CHML, Rab proteins geranylgeranyltransferase component A 2, Homo sapiens [P26374]

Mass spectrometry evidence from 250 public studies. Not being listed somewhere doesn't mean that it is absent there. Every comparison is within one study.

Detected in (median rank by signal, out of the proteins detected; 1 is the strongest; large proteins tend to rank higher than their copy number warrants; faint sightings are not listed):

• saliva	no. 490 of 1000 (1 study)
• OECM-1 cells	no. 1700 of 6700 (1 study)
• renal proximal tubular epithelial cells (Homo sapiens with BK polyomavirus)	no. 1800 of 7500 (1 study)
• renal proximal tubular epithelial cells	no. 1800 of 7500 (1 study)
• Ewing sarcoma cells	no. 2000 of 7300 (1 study)
• LM2 cells	no. 2200 of 7400 (1 study)
• OCI-AML2 cells	no. 1400 of 2700 (1 study)
• germinal vesicle oocytes	no. 2100 of 6000 (1 study)
• HEK293 Flp-In cells	no. 2600 of 8400 (1 study)
• WM239A cells	no. 2400 of 7200 (1 study)
• urothelial cells (Homo sapiens with BK polyomavirus)	no. 2500 of 7500 (1 study)
• MEL202 R625G-DEG cells	no. 2600 of 7900 (1 study)
• U2OS cells	no. 2500 of 7000 (10 studies, middle half 2200 to 4100)
• BT-20 cells	no. 2300 of 6000 (2 studies, 2300 to 2400)
• iPSC-derived neurons	no. 2800 of 7500 (2 studies, 2700 to 3000)
• THP-1 macrophages (Homo sapiens with Vaccinia virus)	no. 2900 of 7200 (1 study)
• embryonic stem cells	no. 3300 of 9000 (3 studies, 3000 to 4800)
• urothelial cells	no. 3000 of 7500 (1 study)
• NALM-6 cells	no. 3100 of 8100 (1 study)
• prefrontal cortex	no. 3300 of 8500 (1 study)
• RC-K8 cells	no. 3100 of 7800 (1 study)
• THP-1 macrophages	no. 3000 of 7100 (1 study)
• giant cell tumor of bone cells	no. 3000 of 7000 (1 study)
• SCaBER cells	no. 2600 of 5400 (1 study)
• melanoma cells	no. 3100 of 7400 (1 study)
• Mast97 cells	no. 3400 of 8700 (1 study)
• induced neurons	no. 3200 of 7600 (3 studies, 3000 to 3600)
• PC-3 cells	no. 3200 of 7500 (5 studies, 2400 to 4200)
• 2-cell embryo	no. 2900 of 6100 (1 study)
• K029A cells	no. 3000 of 6300 (1 study)
• T-REx-293 cells	no. 3500 of 8900 (1 study)
• K562 cells	no. 3100 of 6900 (15 studies, middle half 2300 to 3500)
• NCI-H2030 cells	no. 3000 of 6200 (1 study)
• NB1 cells	no. 3500 of 8300 (2 studies, 3300 to 3600)
• iPSC-derived dopaminergic neurons	no. 3600 of 8800 (1 study)
• NCI-H1568 cells	no. 3300 of 7200 (1 study)
• HCT116 cells	no. 3700 of 9000 (3 studies, 3500 to 6700)
• blastocyst	no. 2900 of 5800 (1 study)
• HaCaT cells (Homo sapiens with Human alphaherpesvirus 1)	no. 3200 of 6600 (1 study)
• MAST109 cells	no. 3700 of 8700 (1 study)
• BT-549 cells	no. 3100 of 6100 (2 studies, 2600 to 3500)
• MDA-MB-468 cells	no. 4200 of 11000 (1 study)
• SUM159PT cells	no. 3300 of 6400 (3 studies, 2600 to 4700)
• HL-60 cells	no. 2500 of 3800 (1 study)
• KCNR cells	no. 3800 of 8700 (1 study)
• induced pluripotent stem cells	no. 3700 of 7900 (9 studies, middle half 2800 to 4100)
• iPSC-derived neuronal cells	no. 3600 of 7600 (1 study)
• SK-MEL-2 cells	no. 3300 of 6600 (1 study)
• head and neck squamous cell carcinoma tumor	no. 4000 of 9200 (1 study)
• HAP1 cells	no. 3500 of 7100 (7 studies, 2600 to 5200)
• H460 cells	no. 3400 of 6500 (1 study)
• osteosarcoma cells	no. 3600 of 7100 (1 study)
• fibroblasts	no. 3600 of 7300 (1 study)
• LM3 cells	no. 3100 of 5300 (1 study)
• A375R cells	no. 3200 of 5600 (1 study)
• MFM223 and MDA-MB-231 cells	no. 3600 of 6900 (1 study)
• KM12SM cells	no. 3500 of 6700 (1 study)
• SH-SY5Y cells	no. 3800 of 7500 (11 studies, middle half 3000 to 4100)
• fibroblasts (Homo sapiens with Murine respirovirus)	no. 3700 of 7300 (1 study)
• SEM cells	no. 4000 of 8100 (1 study)
• GP2d cells	no. 3600 of 6700 (1 study)
• DLD-1 cells	no. 4200 of 8900 (3 studies, 2800 to 5900)
• HT-1080 cells	no. 4100 of 8500 (2 studies, 2600 to 5600)
• A375 cells	no. 3500 of 6200 (7 studies, 2500 to 5600)
• Jurkat cells	no. 3900 of 7500 (3 studies, 3800 to 5100)
• H441 cells	no. 3900 of 7700 (2 studies, 3900 to 4000)
• embryoid bodies	no. 3800 of 7200 (1 study)
• Flp-In 293 cells	no. 4000 of 7700 (1 study)
• MDA-MB-231 cells	no. 3600 of 6400 (9 studies, middle half 3400 to 4000)
• iPSC-derived astrocytes (Homo sapiens with JC polyomavirus)	no. 4000 of 7600 (1 study)
• SW620 cells	no. 3800 of 6800 (3 studies, 2800 to 3900)
• iPSC-derived cortical neurons	no. 3100 of 4600 (1 study)
• IMR-90 cells	no. 4000 of 7500 (1 study)
• RKO cells	no. 3900 of 7000 (3 studies, 3200 to 4600)
• KM12C cells	no. 3800 of 6800 (1 study)
• glioma stem cells	no. 4300 of 8500 (2 studies)
• HFFF-TERT fibroblasts (Homo sapiens with human cytomegalovirus)	no. 3600 of 5800 (1 study)
• A549 cells	no. 4000 of 7400 (4 studies, 3000 to 5300)
• SK-N-BE(2) cells	no. 4100 of 7600 (1 study)
• MOLT-4 cells	no. 3700 of 6100 (1 study)
• A549-ACE2 cells (Homo sapiens with Severe acute respiratory syndrome coronavirus 2)	no. 3800 of 6300 (1 study)
• MCF7 and T47D cells	no. 4200 of 7400 (1 study)
• NCI-H929 cells	no. 4500 of 8500 (1 study)
• JJN-3 cells	no. 4500 of 8400 (1 study)
• bone marrow mesenchymal stem cells	no. 4100 of 7100 (1 study)
• hTERT RPE-1 cells	no. 4300 of 7800 (2 studies, 3800 to 4800)
• SK-MEL-147 cells	no. 4300 of 8000 (1 study)
• HEK293 cells	no. 4200 of 7500 (18 studies, middle half 3700 to 4600)
• MM.1S cells	no. 4400 of 8300 (1 study)
• HEK293T cells	no. 4100 of 7100 (16 studies, middle half 3200 to 4700)
• 293T cells	no. 4300 of 7600 (1 study)
• medulloblastoma	no. 4400 of 8200 (1 study)
• HaCaT cells	no. 4400 of 8100 (2 studies, 3400 to 5500)
• 293T cells (Homo sapiens with Severe acute respiratory syndrome coronavirus 2)	no. 4300 of 7600 (1 study)
• medulloblastoma tumor	no. 4500 of 8300 (1 study)
• umbilical vein endothelial cells	no. 3900 of 6300 (2 studies, 3300 to 4600)
• luminal progenitor cells	no. 3800 of 5800 (1 study)
• iPSC-derived midbrain dopaminergic neurons	no. 4100 of 6800 (2 studies, 3900 to 4400)
• 22Rv1 cells	no. 3900 of 5900 (2 studies, 3500 to 4200)
• Caco-2 cells (Homo sapiens with Severe acute respiratory syndrome coronavirus 2)	no. 4000 of 6300 (2 studies, 3100 to 4900)
• MV4-11 cells	no. 4300 of 7400 (3 studies, 3700 to 4800)
• SW480 cells	no. 4300 of 7400 (4 studies, 2700 to 6100)
• MCF7 cells	no. 4100 of 6600 (3 studies, 4000 to 4500)
• HMC3 cells	no. 4600 of 8200 (1 study)
• HCCLM3 cells	no. 3900 of 5800 (1 study)
• ovarian clear cell carcinoma cells	no. 4000 of 6100 (1 study)
• A549-ACE2 cells	no. 4100 of 6300 (1 study)
• T-ALL cells	no. 4500 of 7500 (1 study)
• iPSC-derived neural cells	no. 4800 of 8300 (1 study)
• HFFF-TERT fibroblasts (Homo sapiens with Human betaherpesvirus 5)	no. 4600 of 7800 (1 study)
• MRC-5 cells (Homo sapiens with Simian adenovirus Y25 with Severe acute respiratory syndrome coronavirus 2)	no. 4000 of 5900 (1 study)
• Huh7 cells	no. 4700 of 8200 (5 studies, 3700 to 5800)
• TEX cells	no. 4300 of 6800 (1 study)
• cortical organoids	no. 4100 of 6100 (1 study)
• GSC456 glioblastoma stem cells	no. 4400 of 7000 (1 study)
• COR-L24 cells	no. 4900 of 8500 (1 study)
• PANC-1 cells	no. 4700 of 7600 (2 studies, 4400 to 5000)
• AML cells	no. 4200 of 6200 (2 studies, 3800 to 4600)
• MelJuSo cells	no. 4400 of 6700 (1 study)
• Huh7 cells (Homo sapiens with Severe acute respiratory syndrome coronavirus 2)	no. 4700 of 7600 (1 study)
• Caco-2 cells	no. 4700 of 7400 (1 study)
• LPS141 cells	no. 5000 of 8200 (1 study)
• mesangial cells	no. 4500 of 6800 (1 study)
• D283 Med cells	no. 5400 of 9600 (1 study)
• cerebral organoids	no. 4600 of 6800 (3 studies, 3800 to 4900)
• NCI-H1975 cells	no. 4900 of 7900 (1 study)
• HepG2 cells	no. 5000 of 8200 (3 studies, 4300 to 5100)
• 1BR3-hTERT cells	no. 4800 of 7400 (1 study)
• Calu-3 cells (Homo sapiens with Severe acute respiratory syndrome coronavirus 2)	no. 4800 of 7400 (1 study)
• HFFF2 cells	no. 4600 of 6700 (1 study)
• cultured breast cell line	no. 4700 of 6900 (1 study)
• H1299 cells	no. 4900 of 7500 (2 studies, 4500 to 5200)
• iPSC-derived midbrain progenitor cells	no. 4600 of 6700 (1 study)
• 1321N1 cells	no. 5900 of 11000 (1 study)
• BLM cells	no. 5000 of 7700 (1 study)
• Flp-In T-REx 293 cells	no. 5200 of 8300 (1 study)
• OPM-2 cells	no. 5100 of 8100 (1 study)
• lymphoma cell lines	no. 5400 of 9100 (1 study)
• MCF10A cells	no. 5200 of 8300 (2 studies, 4700 to 5700)
• osteoblasts	no. 4800 of 7100 (1 study)
• Ishikawa cells	no. 4700 of 6800 (1 study)
• U-87 MG cells	no. 5100 of 7900 (2 studies, 5000 to 5100)
• BT-474 cells	no. 4900 of 7300 (2 studies, 3300 to 6600)
• kidney tubular epithelial cells	no. 5500 of 9200 (1 study)
• foreskin fibroblasts	no. 4900 of 7200 (1 study)
• glioblastoma cells	no. 5400 of 8700 (2 studies, 4700 to 6100)
• LS180 cells	no. 6100 of 11000 (1 study)
• Merkel cell carcinoma xenograft tumor (Homo sapiens with Mus musculus)	no. 6100 of 11000 (1 study)
• KBM-7 cells	no. 5100 of 7500 (1 study)
• mesenchymal stem cells	no. 5200 of 7500 (1 study)
• HT-29 cells	no. 5300 of 8000 (2 studies, 4700 to 6000)
• ovarian tumor	no. 5700 of 8900 (1 study)
• LP-1 cells	no. 5500 of 8100 (1 study)
• colorectal tumor	no. 6300 of 10000 (1 study)
• LNCaP cells	no. 6100 of 8800 (1 study)
• NCI-H660 cells	no. 6500 of 9500 (1 study)
• SK-MEL-28 cells	no. 7300 of 11000 (1 study)

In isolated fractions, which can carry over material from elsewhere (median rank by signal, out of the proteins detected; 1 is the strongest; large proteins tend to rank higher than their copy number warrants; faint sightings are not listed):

• K562 cells, NP-40-soluble fraction	no. 1600 of 5400 (1 study)

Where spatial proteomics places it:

• cytosol	U2OS cells, NCI-H1568 cells, Flp-In 293 cells, SGBS preadipocytes, iNeurons
• cytosol, including cytoskeleton	HCC827 cells

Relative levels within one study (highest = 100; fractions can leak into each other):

• HCC1954 cells 100, HCC1937 cells 91, BT-549 cells 69, HCC1187 cells 57, down to MCF7 cells 38
• BT-20 cells 100, HCC38 cells 39, HCC1143 cells 36, MDA-MB-157 cells 22, down to CAL-51 cells 15
• induced pluripotent stem cells 100, embryoid bodies 76, foreskin fibroblasts 46
• RKO cells 100, induced pluripotent stem cells 99, HT-29 cells 48
• COG-LL-319h cells 100, Kasumi-2 cells 90, MHH-CALL-3 cells 74, Kasumi-10 cells 72, down to ALL-PO cells 31
• U2OS cells 100, RPE1 cells 68, HEK293T cells 51, HCT116 cells 20
• SK-MEL-2 cells 100, K562 cells 73, Jurkat cells 59, SK-MEL-147 cells 49, down to A431 cells 19

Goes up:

• EBV infection (2 days) vs uninfected — primary B cells isolated from human peripheral blood and cultured — 1.7-fold (n=3)
• EBV infection (4 days) vs uninfected — primary B cells isolated from human peripheral blood and cultured — 1.7-fold (n=3)
• SARS-CoV-2 infection (24 h) vs mock — human Calu-3 cells — 1.5-fold (n=3)
• 5 µM FRB44 vs untreated — patient-derived GNS166 glioma stem cells cultured as adherent neural stem cell cultures — 2.3-fold (n=4)
• 5 µM FRB56 vs untreated — patient-derived GNS166 glioma stem cells cultured as adherent neural stem cell cultures — 2.1-fold (n=4)
• ATP5MG-tFT expression vs no fusion protein — human HEK293 Flp-In T-REx cells — quantified only in ATP5MG-tFT (n=4)
• day 7 of neuronal induction vs undifferentiated iPSCs — human iPSC-derived cells carrying doxycycline-inducible NGN2, cultured feeder-free — 1.8-fold (n=3)
• day 14 of neuronal induction vs undifferentiated iPSCs — human iPSC-derived cells carrying doxycycline-inducible NGN2, cultured feeder-free — 1.6-fold (n=3)
• iPSC 201B7 vs parental dermal fibroblasts — human induced pluripotent stem cells 201B7 vs human dermal fibroblasts HDF1388 in culture — 4.1-fold (n=3)
• day 10 of neuronal differentiation vs undifferentiated iPSCs — human KOLF2.1J iPSCs differentiated into neurons in culture — 1.7-fold (n=5)
• day 21 of neuronal differentiation vs undifferentiated iPSCs — human KOLF2.1J iPSCs differentiated into neurons in culture — 2.1-fold (n=5)
• day 28 of neuronal differentiation vs undifferentiated iPSCs — human KOLF2.1J iPSCs differentiated into neurons in culture — 1.9-fold (n=5)
• chronic BRAF-inhibitor resistant vs parental, both DMSO-treated — human K029A melanoma cells — 1.3-fold (n=3)
• ATP6V1E1 knockdown vs non-targeting control — lysosomes isolated by Lyso-IP from human K562 CRISPRi cells (total lysosomal extract) — 3.3-fold (n=3)
• long-term estrogen-deprived (LTED) cells in their own estrogen-free medium vs parental cells in normal medium — human MCF7 breast cancer cells — 1.5-fold (n=3)
• hydroxychloroquine vs water control — human MIA PaCa-2 pancreatic cancer cells — quantified only in HCQ (n=3)
• MEK inhibitor (72 h) vs DMSO — human high-grade serous ovarian cancer cells — 2.3-fold (n=3)
• PC3 prostate cancer cells vs benign RWPE-1 cells, both in MEM — human PC3 prostate cancer cells vs human RWPE-1 benign prostate epithelial cells — 3.5-fold (n=3)
• palbociclib alone (enlarged) vs palbociclib plus Torin1 for 6 days — human RPE1 cells arrested in G1 with palbociclib — 2.1-fold (n=3)
• enlarged cells vs contact-inhibited cells, both in palbociclib for 6 days — human RPE1 cells arrested in G1 with palbociclib — 1.9-fold (n=3)
• temozolomide for 21 days vs untreated — human U251 glioblastoma cells under continuous temozolomide treatment — 1.6-fold (n=5)

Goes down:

• 20 µM E2 vs untreated — human BT474 breast cancer cells — 1.5-fold (n=4)
• embryoid bodies vs iPSCs — embryoid bodies differentiated from human hi12 iPSCs vs human hi12 induced pluripotent stem cells — 1.3-fold (n=3)
• DAP5 shRNA knockdown vs non-targeting shRNA — human H9 embryonic stem cells grown on Matrigel after passage on mouse feeder fibroblasts — 2.5-fold (n=4)
• YRDC knockdown vs control knockdown, both in high threonine medium — human GSC456 glioblastoma stem cells — 1.4-fold (n=4)
• chronic heat stress 39 °C for 4 days vs 37 °C, Hsp90β knockout — human HEK293T cells — 1.5-fold (n=3)
• NDUFS2 knockout vs wild type — human HEK293T cells — 1.6-fold (n=3)
• Inflachromene (5 days) vs untreated — proliferative early-passage human IMR90 lung fibroblasts — 1.7-fold (n=3)
• induced hepatocytes vs iPSCs, both control — induced hepatocytes differentiated from human iPSCs in culture vs human induced pluripotent stem cells — quantified only in iPSC control (n=5)
• day 17 of differentiation vs day 0 — human induced pluripotent stem cells differentiated into keratinocytes in culture — 3.1-fold (n=5)
• day 3 vs day 0 of doxycycline-induced NGN3 differentiation — human NGN3-inducible iPSC-derived neurons (NGN3m line) differentiated in culture — 2.7-fold (n=3)
• day 5 vs day 0 of doxycycline-induced NGN3 differentiation — human NGN3-inducible iPSC-derived neurons (NGN3m line) differentiated in culture — quantified only in Day 0 (n=3)
• PMA vs untreated, in SNORD127-inactivated cells — human K562 cells with SNORD127 gene inactivated — 2.6-fold (n=3)
• PMA vs untreated, in SNORD98-inactivated cells — human K562 cells with SNORD98 gene inactivated — 1.9-fold (n=4)
• PMA vs untreated, in SNORD91A-inactivated cells — human K562 cells with SNORD91A gene inactivated — 2.6-fold (n=4)
• co-culture with neural progenitor cells vs spheroids alone — human MCF-7 breast cancer cells FACS-sorted from 3D spheroids — 2-fold (n=4)
• CD44 siRNA knockdown vs control — human MDA-MB-231 breast cancer cells — 1.4-fold (n=3)
• palbociclib (7 days) vs DMSO, in serum-containing medium — human MDA-MB-231 breast cancer cells — 1.4-fold (n=2)
• palbociclib (7 days) vs DMSO — serum-free culture medium of human MDA-MB-231 breast cancer cells — 1.4-fold (n=3)
• day 3 vs day 0 of neuronal induction, 2D culture — human ReNcell neural stem cells differentiated into neurons — 1.6-fold (n=2)
• day 8 vs day 0 of neuronal induction, 2D culture — human ReNcell neural stem cells differentiated into neurons — 1.8-fold (n=2)
• day 18 vs day 0 of neuronal induction, 2D culture — human ReNcell neural stem cells differentiated into neurons — 1.5-fold (n=2)
• differentiated vs undifferentiated, wild type — human SH-SY5Y neuroblastoma cells — 1.6-fold (n=3)
• retinoic acid in 10% FBS for 6 days vs undifferentiated — human SH-SY5Y neuroblastoma cells — 1.5-fold (n=3)
• retinoic acid then retinoic acid plus TPA in 10% FBS for 6 days vs undifferentiated — human SH-SY5Y neuroblastoma cells — 2-fold (n=3)
• retinoic acid in 3% FBS for 6 days vs undifferentiated — human SH-SY5Y neuroblastoma cells — 1.8-fold (n=3)
• differentiation for 10 days vs undifferentiated, wild type — human SH-SY5Y neuroblastoma cells — 1.7-fold (n=3)
• 500 nM decitabine vs untreated — human SKOV3-IP1 ovarian cancer cells — 2.5-fold (n=3)
• acidic pH 6.4 vs pH 7.4, both in hypoxia — human SW1222 colorectal cancer cells — 1.7-fold (n=3)
• 2% DMSO vs N2B27 medium without DMSO — human naive pluripotent stem cells differentiated in 2D culture toward trophectoderm — 2.2-fold

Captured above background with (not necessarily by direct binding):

• mycBirA*-Rab11a vs mycBirA* alone — streptavidin pull-downs from human A2780 ovarian cancer cells expressing mycBirA* — quantified only in Rab11a (n=4)
• mycBirA*-Rab25 vs mycBirA* alone — streptavidin pull-downs from human A2780 ovarian cancer cells expressing mycBirA* — quantified only in Rab25 (n=4)
• APEX2-ULK1 vs APEX2 alone, both with non-targeting siRNA — APEX2 proximity-labelling streptavidin pull-downs from human HEK293 Flp-In T-REx cells — 3.3-fold (n=3)
• APEX2-ULK1 vs APEX2 alone, both with FIP200 siRNA — APEX2 proximity-labelling streptavidin pull-downs from human HEK293 Flp-In T-REx cells — 3.4-fold (n=3)
• APEX2-ULK1 wild type vs APEX2 alone, both tethered to mitochondria — APEX2 proximity-labelling streptavidin pull-downs from human U2OS Flp-In T-REx cells expressing mitochondria-anchored FRB-FIS1 — 3.4-fold (n=3)

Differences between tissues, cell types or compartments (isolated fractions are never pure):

• fibroblasts vs iPSCs — Homo sapiens — 2.2-fold lower (n=3)
• foreskin fibroblasts vs H9 embryonic stem cells — Homo sapiens — 1.5-fold lower (n=3)
• foreskin fibroblasts vs HS980 embryonic stem cells — Homo sapiens — 1.5-fold lower (n=3)
• microsomes vs cell lysate — human HEK293T cells expressing cleavable epitope-tagged SEC61b — 1.5-fold lower (n=3)
• HT-29 cells vs iPSCs — Homo sapiens — 1.9-fold lower (n=3)